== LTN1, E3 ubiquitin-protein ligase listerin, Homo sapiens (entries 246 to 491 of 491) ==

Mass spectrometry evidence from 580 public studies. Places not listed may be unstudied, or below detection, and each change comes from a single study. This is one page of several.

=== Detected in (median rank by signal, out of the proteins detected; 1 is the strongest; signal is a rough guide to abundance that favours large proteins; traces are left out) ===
KMS-34 cells: rank 2700 of 4700 (1 study)
glioma stem cells: rank 3600 of 8500 (2 studies, 3200 to 4000)
SiHa cells (Homo sapiens with Human papillomavirus type 16): rank 2400 of 3900 (1 study)
MDA-MB-231 cells: rank 3100 of 6400 (13 studies, middle half 2600 to 4000)
AC16 cells: rank 3100 of 6500 (2 studies, 2700 to 3600)
AsPC-1 cells: rank 3200 of 6700 (1 study)
HPAC cells: rank 3100 of 6100 (1 study)
T cells: rank 2700 of 4800 (2 studies, 2500 to 2900)
C-28/I2 cells: rank 2400 of 3800 (1 study)
HBEC3-KT cells: rank 2700 of 4600 (1 study)
THP-1 macrophages: rank 2900 of 5500 (3 studies, 890 to 3600)
mammary epithelial and breast cancer cell lines: rank 2600 of 4300 (1 study)
iPS cells: rank 3300 of 7100 (2 studies, 2500 to 4200)
NT2-D1 cells: rank 2800 of 4800 (1 study)
CA1 region of hippocampus: rank 2900 of 5300 (1 study)
OE33 cells: rank 2700 of 4600 (2 studies, 2200 to 3200)
dental pulp stem cells: rank 2600 of 4400 (1 study)
liver metastasis: rank 3400 of 7000 (1 study)
AML cells: rank 3200 of 6200 (2 studies, 1900 to 4400)
DAOY cells: rank 3100 of 5900 (2 studies, 2400 to 3800)
patient-derived tumoroids: rank 3300 of 6600 (1 study)
Huh7 cells (Homo sapiens with SARS coronavirus): rank 3200 of 6500 (1 study)
coronary artery smooth muscle cells: rank 2600 of 4000 (1 study)
induced pluripotent stem cells: rank 3600 of 7800 (13 studies, middle half 2100 to 3700)
HepG2 cells: rank 3600 of 7800 (12 studies, middle half 2900 to 4400)
skin fibroblasts: rank 2900 of 5100 (2 studies)
ChiPS4 cells: rank 2500 of 3900 (1 study)
SW480 cells: rank 3700 of 8200 (4 studies, 2100 to 4700)
pancreatic stellate cells: rank 2600 of 4200 (1 study)
VCaP cells: rank 3200 of 6300 (2 studies, 2700 to 3800)
GP2d cells: rank 3400 of 6700 (1 study)
head and neck squamous cell carcinoma tumor: rank 3900 of 9200 (1 study)
bronchial epithelial cells: rank 3000 of 5500 (1 study)
liver spheroids: rank 3200 of 5900 (1 study)
white matter: rank 3400 of 6900 (1 study)
hepatic stellate cells: rank 3300 of 6400 (1 study)
induced neurons: rank 3600 of 7600 (3 studies, 2200 to 3600)
iPSC-derived cardiomyocyte differentiation culture: rank 2700 of 4400 (1 study)
THP-1 cells: rank 3300 of 6200 (6 studies, 1700 to 4700)
BE(2)-C cells: rank 3600 of 7400 (1 study)
A549-ACE2 cells: rank 3100 of 5700 (2 studies, 3100 to 3200)
A549-ACE2 cells (Homo sapiens with Severe acute respiratory syndrome coronavirus 2): rank 3100 of 5700 (2 studies, 3000 to 3300)
brain microvascular endothelial cells: rank 3300 of 6300 (2 studies, 2500 to 4100)
HEK293A cells: rank 2800 of 4400 (1 study)
DU145 cells: rank 3300 of 6200 (2 studies, 3200 to 3400)
LPS141 cells: rank 3400 of 6600 (1 study)
H441 cells: rank 3700 of 7700 (2 studies, 3500 to 3900)
blood outgrowth endothelial cells: rank 3800 of 8300 (1 study)
bronchial epithelial cells (Homo sapiens with Severe acute respiratory syndrome coronavirus 2): rank 3100 of 5400 (1 study)
SEM cells: rank 3800 of 8100 (1 study)
T2 cells: rank 2900 of 4700 (1 study)
umbilical vein endothelial cells: rank 3200 of 5900 (3 studies, 3200 to 3300)
Panc-1 cells: rank 3400 of 6600 (5 studies, 2100 to 4700)
U251 cells: rank 3400 of 6600 (2 studies, 2900 to 4000)
LGG275 astrocytoma cells: rank 3100 of 5300 (1 study)
MCF10A cells: rank 3600 of 7200 (5 studies, 1700 to 4400)
iPSC-derived astrocytes: rank 3500 of 6900 (2 studies, 3500 to 3600)
Capan-2 cells: rank 3000 of 4900 (1 study)
keratinocytes: rank 2800 of 4200 (1 study)
aortic endothelial cells: rank 3900 of 8600 (1 study)
dermal fibroblasts: rank 3200 of 5700 (4 studies, 1800 to 3900)
iPSC-derived dopaminergic neurons: rank 4000 of 8800 (1 study)
KM12L4a cells: rank 3200 of 5600 (1 study)
heart left ventricle: rank 3500 of 6800 (2 studies, 2900 to 4200)
liver: rank 3200 of 5600 (6 studies, 58 to 3500)
brain endothelial cells: rank 4000 of 8500 (1 study)
skull: rank 3100 of 5100 (1 study)
MelJuSo cells: rank 3500 of 6700 (1 study)
HFF-1 cells: rank 3600 of 7200 (2 studies, 2700 to 4600)
bronchial epithelial cells (Homo sapiens with Severe acute respiratory syndrome-related coronavirus): rank 3200 of 5400 (1 study)
BT-549 cells: rank 3700 of 7200 (2 studies, 3000 to 4300)
iPSC-derived astrocytes (Homo sapiens with JC polyomavirus): rank 3800 of 7600 (1 study)
RCC4 cells: rank 3400 of 6300 (1 study)
AGS cells: rank 3500 of 6500 (2 studies, 3400 to 3600)
NCI-H2030 cells: rank 3200 of 5600 (2 studies, 2900 to 3600)
451Lu cells: rank 2700 of 4000 (1 study)
AMO-1 cells: rank 3200 of 5300 (1 study)
HFF-1 cells (Homo sapiens with Human betaherpesvirus 5): rank 3100 of 5100 (1 study)
cardiac endothelial cells: rank 4000 of 8400 (1 study)
colon organoids: rank 3200 of 5400 (2 studies, 1500 to 4900)
HUVEC: rank 3500 of 6500 (5 studies, 2100 to 4500)
MV4-11 cells: rank 3600 of 6700 (3 studies, 1800 to 4000)
exocrine pancreas: rank 3600 of 6700 (1 study)
OV81.2 cells: rank 3700 of 7200 (1 study)
HPAF-II cells: rank 3100 of 4900 (1 study)
iPSC-derived microglia: rank 3600 of 6700 (2 studies, 2500 to 4800)
kidney endothelial cells: rank 4100 of 8500 (1 study)
prostate cancer organoids: rank 3700 of 7100 (1 study)
liver endothelial cells: rank 4100 of 8400 (1 study)
OVCAR-8 cells: rank 3600 of 6300 (2 studies, 3300 to 3800)
lung endothelial cells: rank 4100 of 8500 (1 study)
esophagus: rank 3500 of 6000 (1 study)
kidney cortex: rank 3500 of 6200 (1 study)
SK-MEL-2 cells: rank 3600 of 6600 (1 study)
HK-2 cells (Homo sapiens with Severe acute respiratory syndrome coronavirus 2): rank 3000 of 4300 (1 study)
SW620 cells: rank 3900 of 7300 (2 studies, 3000 to 4800)
SW1463 cells: rank 4200 of 8600 (1 study)
SD-1 cells: rank 3400 of 5700 (1 study)
SK-N-BE(2) cells (Homo sapiens with Human alphaherpesvirus 3): rank 3400 of 5600 (1 study)
testis: rank 3400 of 5700 (1 study)
Calu-3 cells: rank 3900 of 7400 (1 study)
HCT116 cells: rank 4500 of 9900 (2 studies, 4000 to 5100)
HL-60 cells: rank 3400 of 5500 (2 studies, 3300 to 3500)
KM12C cells: rank 3800 of 6800 (1 study)
MOLT-4 cells: rank 3600 of 6100 (1 study)
valve interstitial cells: rank 4000 of 7600 (1 study)
iPSC-derived retinal pigment epithelium: rank 4000 of 7600 (1 study)
Jurkat cells: rank 3900 of 6800 (5 studies, 1300 to 4500)
perirhinal cortex: rank 3300 of 4900 (1 study)
granulosa cells: rank 3500 of 5700 (1 study)
skin: rank 3500 of 5400 (1 study)
iPSC-derived macrophages: rank 4500 of 9100 (1 study)
breast tumor: rank 3900 of 6700 (1 study)
EGI-1 cells: rank 3600 of 5800 (1 study)
SK-MEL-239 cells: rank 3300 of 4700 (1 study)
PLB-985 cells: rank 3700 of 5900 (1 study)
LX-2 cells: rank 4100 of 7300 (2 studies, 3800 to 4300)
HEK293T cells (Homo sapiens with Severe acute respiratory syndrome coronavirus 2): rank 3500 of 5200 (1 study)
endothelial colony forming cells: rank 4400 of 8300 (1 study)
stem cell-derived cerebral organoids: rank 3600 of 5600 (1 study)
CD4+ T cells: rank 4200 of 7700 (2 studies, 3400 to 5100)
NCI-H292 cells: rank 3700 of 6000 (1 study)
differentiated neural progenitor cells: rank 3700 of 5900 (1 study)
A375R cells: rank 3600 of 5600 (1 study)
cortical organoids: rank 3800 of 6100 (1 study)
BT-474 cells: rank 3800 of 6100 (3 studies, 1700 to 4000)
cultured adipocytes: rank 3800 of 6000 (1 study)
LS174T cells: rank 3800 of 6000 (1 study)
SK-N-BE(2) cells: rank 4000 of 6600 (2 studies, 3800 to 4300)
blastocyst: rank 3800 of 5800 (1 study)
QBI-293 cells: rank 4200 of 7000 (1 study)
MFM223 and MDA-MB-231 cells: rank 4200 of 6900 (1 study)
medulloblastoma: rank 4400 of 7700 (2 studies, 3900 to 4900)
memory T cells: rank 3800 of 5500 (1 study)
cerebral organoids: rank 4400 of 7500 (3 studies, 3400 to 5200)
iPSC-derived cardiomyocytes: rank 4100 of 6500 (3 studies, 2400 to 4800)
KM12SM cells: rank 4200 of 6700 (1 study)
pancreatic islets: rank 4300 of 6900 (1 study)
T-ALL cells: rank 4500 of 7500 (1 study)
A549-ACE2 cells (Homo sapiens with Severe acute respiratory syndrome-related coronavirus): rank 4000 of 5700 (1 study)
peripheral blood mononuclear cells: rank 4100 of 6100 (2 studies)
CD8+ CAR-T cells: rank 4200 of 6400 (1 study)
synovial fibroblasts: rank 4100 of 6000 (1 study)
colorectal cancer organoids: rank 4300 of 6400 (1 study)
pericytes: rank 4300 of 6500 (1 study)
pancreatic neuroendocrine neoplasm: rank 4500 of 7000 (1 study)
medulloblastoma tumor: rank 5000 of 8300 (1 study)
gastric cancer cell lines: rank 4800 of 7500 (1 study)
IMR-90 cells: rank 4800 of 7500 (1 study)
mammary xenograft tumor (Homo sapiens with Mus musculus): rank 5100 of 8300 (1 study)
colorectal tumor: rank 5000 of 8000 (2 studies, 3200 to 6800)
metastatic pancreatic ductal adenocarcinoma tumor: rank 4800 of 7000 (1 study)
hESC-derived organoids: rank 4900 of 7200 (1 study)
prostate cancer cells: rank 5800 of 9600 (1 study)
ovarian tumor: rank 5700 of 8900 (1 study)

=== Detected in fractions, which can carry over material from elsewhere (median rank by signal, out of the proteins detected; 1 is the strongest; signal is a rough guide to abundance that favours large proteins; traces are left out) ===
SHEP21N cells, membranes: rank 160 of 3200 (1 study)
fibroblasts, organelles: rank 600 of 6700 (1 study)
fibroblasts, organelles (Homo sapiens with Murine respirovirus): rank 620 of 6700 (1 study)
fibroblasts, cytosol (Homo sapiens with Murine respirovirus): rank 760 of 5900 (1 study)
fibroblasts, cytosol: rank 810 of 6100 (1 study)
RT4 cells, amyloid fraction: rank 380 of 1300 (1 study)
plasma cells, cell surface: rank 760 of 3500 (1 study)
K562 cells, NP-40-soluble fraction: rank 1000 of 5400 (1 study)
metastatic melanoma tissue, extracellular vesicles: rank 1300 of 6000 (1 study)
Huh7 cells, cytoplasm: rank 1300 of 5700 (1 study)
fibroblasts, nucleus (Homo sapiens with Murine respirovirus): rank 1500 of 6600 (1 study)
fibroblasts, nucleus: rank 1500 of 6600 (1 study)

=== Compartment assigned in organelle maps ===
nucleus (UniProt gives cytoplasm and cytosol): U2OS cells, Flp-In 293 cells, CFBE41o- cells
cytosol, including cytoskeleton: HCC827 cells, NCI-H322 cells

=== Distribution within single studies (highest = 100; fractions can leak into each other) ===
liver sinusoidal endothelial cells 100, hepatic stellate cells 78, Kupffer cells 33, hepatocytes 21
HEL92.1.7 cells 100, UT-7 cells 97, SET-2 cells 64, MM6 cells 60, down to PLB-985 cells 10
SK-BR-3 cells membranes 100, PNT2 cells membranes 82
SK-N-AS cells 100, CAL-33 cells 60, HEK293T cells 51, Jurkat cells 13
U2OS cells 100, RPE1 cells 63, HEK293T cells 60, HCT116 cells 6
SK-MEL-147 cells 100, LPS141 cells 86, BLM cells 85, A431 cells 78, down to Jurkat cells 35
SW1990 cells 100, MIA PaCa-2 cells 88, Panc 10.05 cells 79, PANC-1 cells 76, down to HPAC cells 40
K562 cells 100, HEK293 cells 87, U2OS cells 78, HepG2 cells 75, down to LNCaP cells 5
fractions of neural stem cells: cytosol 100, whole 74, nucleus 26
fractions of HEK293T cells: SEC61b-positive ER membrane vesicles 100, whole 20, microsomes 18

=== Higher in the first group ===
TGS1 knockdown vs control shRNA — human acute myeloid leukaemia cells — 1.6× (n=3)
SARS-CoV-2 infection (24 h) vs mock — human Calu-3 cells — 1.4× (n=3)
auxin-induced UPF1 depletion (6 h) vs DMSO — human HCT116 cells with auxin-inducible degron-tagged UPF1 — 5.1× (n=4)
auxin-induced UPF1 depletion (12 h) vs DMSO — human HCT116 cells with auxin-inducible degron-tagged UPF1 — 8.2× (n=3)
auxin-induced UPF1 depletion (15 h) vs DMSO — human HCT116 cells with auxin-inducible degron-tagged UPF1 — 11× (n=5)
auxin-induced UPF1 depletion (18 h) vs DMSO — human HCT116 cells with auxin-inducible degron-tagged UPF1 — 9.2× (n=5)
auxin-induced UPF1 depletion (24 h) vs DMSO — human HCT116 cells with auxin-inducible degron-tagged UPF1 — 10× (n=4)
10 µM DUBTAC A1 (48 h) vs DMSO — human Huh7 cells — 2.8× (n=3)
iPSC 201B7 vs parental dermal fibroblasts — human induced pluripotent stem cells 201B7 vs human dermal fibroblasts HDF1388 in culture — 3.2× (n=3)
chronic BRAF-inhibitor resistant vs parental, both DMSO-treated — human K029A melanoma cells — 1.6× (n=3)
imatinib-resistant ImR vs parental K562, both drug-free — human K562 chronic myeloid leukemia cells and their imatinib-resistant derivative ImR — 1.4× (n=4)
CAF-induced MDSC vs immature dendritic cells — monocyte-derived myeloid cells from healthy human blood donors — quantified only in CAF-induced MDSC (n=3)
CPSF6 knockdown vs non-silencing control, both at 39 °C — human U-2 OS osteosarcoma cells — 1.6× (n=4)
1 nM R1881 for 28 h vs DMSO — human VCaP prostate cancer cells after 2 days in hormone-deprived medium — 1.6× (n=3)

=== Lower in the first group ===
6 Gy irradiation (48 h) vs untreated, in PBRM1 knockout cells — human 1BR3-hTERT immortalized fibroblasts — 1.4× (n=2)
22Rv1 prostate cancer cells vs benign RWPE-1 cells, both in MEM — human 22Rv1 prostate cancer cells vs human RWPE-1 benign prostate epithelial cells — 1.9× (n=3)
NS1 G184R vs NS1 G184 virus (dsRNA-binding mutant, F103/M106 background) — human A549 cells — 1.8× (n=6)
cortical organoids (IDMA medium) vs undifferentiated iPSCs — 10-week cortical organoids differentiated from human induced pluripotent stem cells vs human induced pluripotent stem cells (UCLiOO017-A-1 line) — 1.8× (n=3)
cortical organoids (BrainPhys medium) vs undifferentiated iPSCs — 10-week cortical organoids differentiated from human induced pluripotent stem cells vs human induced pluripotent stem cells (UCLiOO017-A-1 line) — 2.1× (n=3)
17-AAG vs DMSO, in wild-type cells — human cultured cell line — 2.3× (n=3)
HA-tagged Orf9b expression vs mock, in TOM70 knockdown cells — human HEK293 cells grown on galactose medium — quantified only in KD mock (n=4)
Torin2 (24 h) vs DMSO — human HMC3 microglial cells — 1.5× (n=3)
miR-940 overexpression vs control pre-miR transfection — human HT-1080 fibrosarcoma cells — 1.7× (n=4)
day 10 vs day 0 of neuronal differentiation — H9 human embryonic stem cells differentiating into induced neurons by NGN2 induction — 1.3× (n=2)
day 28 of neuronal differentiation vs undifferentiated iPSCs — human KOLF2.1J iPSCs differentiated into neurons in culture — 1.5× (n=5)
day 5 vs day 3 of doxycycline-induced NGN3 differentiation — human NGN3-inducible iPSC-derived neurons (NGN3m line) differentiated in culture — 1.7× (n=3)
day 7 of differentiation vs day 0 iPSCs — human Ff-I01 iPSCs differentiated into hepatocyte-like cells in 2D culture — 1.5× (n=3)
day 11 of differentiation vs day 0 iPSCs — human Ff-I01 iPSCs differentiated into hepatocyte-like cells in 2D culture — 1.3× (n=3)
day 13 of differentiation vs day 0 iPSCs — human Ff-I01 iPSCs differentiated into hepatocyte-like cells in 2D culture — 1.5× (n=3)
day 17 of differentiation vs day 0 iPSCs — human Ff-I01 iPSCs differentiated into hepatocyte-like cells in 2D culture — 2.3× (n=2)
LNCaP prostate cancer cells vs benign RWPE-1 cells, both in MEM — human LNCaP prostate cancer cells vs human RWPE-1 benign prostate epithelial cells — quantified only in RWPE-1 MEM (n=3)
acinar cell carcinoma vs normal — formalin-fixed paraffin-embedded pancreas tissue from people — 1.5× (n=9)
500 nM brequinar (7 days) vs DMSO — human PaTu-8902 pancreatic cancer cells — 1.5× (n=3)
5 uM brequinar (7 days) vs DMSO — human PaTu-8902 pancreatic cancer cells — 1.4× (n=3)
5 uM brequinar (24 h) vs DMSO — human PaTu-8988T pancreatic cancer cells — 1.4× (n=3)
day 8 vs day 0 of neuronal induction, 2D culture — human ReNcell neural stem cells differentiated into neurons — 1.3× (n=2)
retinoic acid (7 days) vs vehicle — human SH-SY5Y neuroblastoma cells — 2.5× (n=3)
differentiated vs undifferentiated, wild type — human SH-SY5Y neuroblastoma cells — 1.8× (n=3)
FT671 vs DMSO, undifferentiated — human SH-SY5Y neuroblastoma cells — 1.5× (n=3)

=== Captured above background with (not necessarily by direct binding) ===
FLAG-RSK3 pull-down vs empty FLAG vector pull-down — anti-FLAG pull-downs from human 293GP cells — quantified only in FLAG-RSK3 (n=3)
3xFLAG-AMBRA1 pull-down vs 3xFLAG alone, both with pevonedistat — anti-FLAG pull-downs from human BT-12 atypical teratoid rhabdoid tumor cells — 2.2× (n=5)
3xFLAG-AMBRA1 pull-down vs 3xFLAG alone, both with pevonedistat — anti-FLAG pull-downs from human BT-16 atypical teratoid rhabdoid tumor cells — 2× (n=5)
GFP-ERCC1 R156W pull-down vs GFP alone, after UV — anti-GFP pull-downs from human ERCC1-deficient cells expressing GFP constructs — quantified only in R156W UV (n=4)
PLK1-3HA pull-down vs control pull-down — anti-HA pull-downs from human cultured cells arrested in mitosis with nocodazole and treated with BI-2536 — quantified only in PLK1-3HA (n=6)
RPAP3 BioID vs EGFP BioID, with FBS — streptavidin pull-downs of BioID-labelled proteins from human Flp-In T-REx 293 cells — 2.1× (n=3)
wild-type Sec61b pull-down vs control pull-down — Sec61b pull-downs from human HEK293 cells — quantified only in Sec61b WT (n=2)
wild-type Sec61b pull-down with ER stress-inducing drug vs control pull-down — Sec61b pull-downs from human HEK293 cells — quantified only in Sec61b WT + drug (n=2)
ZCCHC4-GFP pull-down vs GFP alone — anti-GFP pull-downs from human HEK293 cells expressing ZCCHC4-GFP vs anti-GFP pull-downs from human HEK293 cells expressing GFP — quantified only in ZCCHC4-GFP (n=6)
wild-type iRhom2-3xHA pull-down vs GFP control — anti-HA immunoprecipitates from human HEK293 cells stably expressing GFP or HA-tagged mouse iRhom2 — quantified only in wild-type iRhom2 (n=3)
STIM1-GFP pull-down vs GFP alone — anti-GFP pull-downs from whole cell lysates of human HEK293 cells — quantified only in WCL STIM1-GFP (n=3)
FAM134B BiCAP pull-down vs control vector pull-down, both with Torin 1 — anti-GFP BiCAP pull-downs from human HEK293T cells co-expressing V1 and V2 constructs — 2.5× (n=3)
HA-PEAK3 pull-down vs empty vector pull-down, both with EGF for 5 min — anti-HA pull-downs from human MCF-10A cells — quantified only in PEAK3 EGF (n=3)
Flag-UBL3 pull-down vs Flag empty vector — anti-FLAG pull-downs from human MDA-MB-231 cells — 11× (n=3)
Flag-UBL3 pull-down vs Flag-UBL3 C113/114A mutant pull-down — anti-FLAG pull-downs from human MDA-MB-231 cells — 9.1× (n=3)
SLAP-Flag pull-down vs control pull-down — anti-Flag pull-downs from human SW620 colorectal cancer cells — 6.8× (n=3)
G3BP1-APEX vs NES-APEX pull-down, both with QUMA-1 and arsenate stress — streptavidin pull-downs of APEX-biotinylated proteins from tetracycline-induced human U2OS cells under sodium arsenate stress — 3.3× (n=4)

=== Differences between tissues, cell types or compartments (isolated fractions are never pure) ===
nucleus vs cytosol, resting cells — Homo sapiens CD4+ T cells — 5.5× lower (n=3)
membrane/organelle fraction vs cytosol, resting cells — Homo sapiens CD4+ T cells — 3.7× lower (n=3)
cultured fibroblasts vs cultured keratinocytes — Homo sapiens — 5.3× higher (n=5)
nuclear fraction vs cytoplasmic fraction — Homo sapiens HEK293F cells — 3.7× lower (n=4)
hepatic stellate cells vs hepatocytes — Homo sapiens — 3.9× higher (n=3)
HT-29 cells vs iPSCs — Homo sapiens — 1.4× lower (n=3)
liver sinusoidal endothelial cells vs hepatocytes — Homo sapiens — 4.8× higher (n=3)
nucleus vs whole cell input — human neural stem cells — 2.8× lower (n=4)
nucleus vs cytosol — human neural stem cells — 3.8× lower (n=4)
RKO cells vs iPSCs — Homo sapiens — 1.4× lower (n=3)
fibroblast-like synoviocytes vs mesenchymal stromal cells — Homo sapiens — 2.6× lower (n=5)